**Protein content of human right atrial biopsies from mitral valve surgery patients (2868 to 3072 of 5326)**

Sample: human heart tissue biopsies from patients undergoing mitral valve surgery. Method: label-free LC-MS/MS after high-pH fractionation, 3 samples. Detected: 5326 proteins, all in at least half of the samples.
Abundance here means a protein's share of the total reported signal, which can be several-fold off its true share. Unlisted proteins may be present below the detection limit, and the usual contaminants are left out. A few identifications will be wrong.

rank	gene	share (ppm)
2868	F10	12
2869	PEX19	12
2870	EXOC3	12
2871	TAMM41	12
2872	BRCC3	12
2873	MINDY1	12
2874	AP3M1	12
2875	SURF1	12
2876	NMT1	12
2877	VMA22	12
2878	BROX	12
2879	SMIM12	12
2880	MTPAP	12
2881	CLPP	12
2882	RAB11FIP5	12
2883	TAF15	12
2884	RASIP1	12
2885	PIR	12
2886	ACOT7	12
2887	VPS4B	12
2888	MAPK9	12
2889	LSM5	12
2890	SLC25A46	12
2891	CENPV	12
2892	DRG1	12
2893	BUB3	11
2894	AGFG1	11
2895	PTPN1	11
2896	NT5DC1	11
2897	SNAP29	11
2898	TINAGL1	11
2899	MRPL48	11
2900	ERLEC1	11
2901	CHD4	11
2902	SCN5A	11
2903	HECTD1	11
2904	SEC61B	11
2905	PRPSAP1	11
2906	SP100	11
2907	HACD3	11
2908	METTL26	11
2909	U2AF1	11
2910	SEC16A	11
2911	ITGA5	11
2912	RAB8A	11
2913	RBM14	11
2914	TMEM256	11
2915	COMMD4	11
2916	TRAPPC8	11
2917	SCRN3	11
2918	C15orf52	11
2919	ADAM10	11
2920	STAMBP	11
2921	HDDC3	11
2922	CTSL	11
2923	LRRFIP1	11
2924	PLIN5	11
2925	SF3A2	11
2926	UBXN4	11
2927	MIEN1	11
2928	YME1L1	11
2929	TMT1A	11
2930	SPARC	11
2931	CNPY2	11
2932	APOL1	11
2933	PABPN1	11
2934	ADAMTSL2	11
2935	S100A12	11
2936	PHYKPL	11
2937	ITGA9	11
2938	PDK4	11
2939	ASPG	11
2940	STAT4	11
2941	SYF2	11
2942	BIN1	11
2943	SDHD	11
2944	NTPCR	11
2945	ACP6	11
2946	RASA3	11
2947	RPL36AL	11
2948	GADD45GIP1	11
2949	MRC1	11
2950	STMN1	11
2951	RIT2	11
2952	INPP4B	11
2953	FER	11
2954	LRRC57	11
2955	MRPL10	11
2956	L3HYPDH	11
2957	SEPHS1	11
2958	PTX3	11
2959	CCDC69	11
2960	CAMK2G	11
2961	UNG	11
2962	ZNF207	11
2963	DDRGK1	11
2964	PAWR	11
2965	EWSR1	11
2966	RAI14	11
2967	PPTC7	11
2968	RUFY1	11
2969	LNPK	11
2970	SMC2	11
2971	PICK1	11
2972	EIF2AK2	11
2973	TBC1D1	11
2974	MID1	11
2975	CRYZL1	10
2976	DNAJB6	10
2977	ACBD3	10
2978	SH3PXD2B	10
2979	THBS3	10
2980	SZRD1	10
2981	ANKFY1	10
2982	VAC14	10
2983	DIS3L2	10
2984	DYNLT1	10
2985	MRE11	10
2986	SPATS2L	10
2987	XPO7	10
2988	ASAP2	10
2989	MYG1	10
2990	YES1	10
2991	MVD	10
2992	TARS2	10
2993	SNAP23	10
2994	NAA50	10
2995	MAPK8IP3	10
2996	VAMP2	10
2997	STAU1	10
2998	PPP2R5E	10
2999	RPE	10
3000	LAMP2	10
3001	TIMM29	10
3002	PLEKHF1	10
3003	POLG	10
3004	FAM3C	10
3005	WASL	10
3006	KRAS	10
3007	HAX1	10
3008	CMPK2	10
3009	ATXN2	10
3010	CTSH	10
3011	PPIH	10
3012	CSNK2A2	10
3013	LSM14A	10
3014	NT5C2	10
3015	KIAA1217	10
3016	RNF40	10
3017	TAP1	10
3018	CTSC	10
3019	IFIT1	10
3020	CTSF	10
3021	PCK2	10
3022	LGMN	10
3023	COA5	10
3024	SFXN4	10
3025	RCC1L	10
3026	OXR1	10
3027	CIAO3	10
3028	CAB39L	10
3029	SUGP2	10
3030	COMMD8	9.9
3031	GPC6	9.9
3032	CDKN2C	9.9
3033	FSIP2	9.9
3034	JAM3	9.9
3035	UBE4A	9.9
3036	POFUT2	9.9
3037	RAB3A	9.9
3038	SERPINE2	9.9
3039	NUP133	9.9
3040	DCTPP1	9.9
3041	H2AC7/H2AC12/H2AC14/…	9.9
3042	MTA1	9.9
3043	RAP2B	9.9
3044	MAPDA	9.8
3045	GRIPAP1	9.8
3046	U2SURP	9.8
3047	APLP2	9.8
3048	STARD9	9.7
3049	C1orf198	9.7
3050	GCAT	9.7
3051	ISYNA1	9.7
3052	ACOX2	9.7
3053	PPBP	9.7
3054	PDCD6	9.7
3055	QRSL1	9.7
3056	PRKCA	9.7
3057	PDCD4	9.7
3058	TESC	9.7
3059	ZC3HAV1	9.7
3060	AKT1	9.7
3061	MST1	9.6
3062	GOLGA5	9.6
3063	TBC1D15	9.6
3064	PAFAH1B3	9.6
3065	ICA1	9.6
3066	SCPEP1	9.6
3067	LAMTOR2	9.6
3068	MCAT	9.6
3069	TMEM201	9.6
3070	GUK1	9.6
3071	RNF181	9.6
3072	BNIP1	9.6